**Arrestin domain-containing protein 1 (Arrdc1) in Rattus norvegicus [B0BNL6]**

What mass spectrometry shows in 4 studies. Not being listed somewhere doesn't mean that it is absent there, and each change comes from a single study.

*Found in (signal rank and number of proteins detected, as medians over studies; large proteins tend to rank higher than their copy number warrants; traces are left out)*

kidney tubules: no. 1600 of 5900 (1 study)
prostate: no. 1800 of 3900 (1 study)
glomerulus: no. 2600 of 6200 (1 study)
NR8383 cells: no. 3800 of 6000 (1 study)
INS-1E cells: no. 6400 of 10000 (1 study)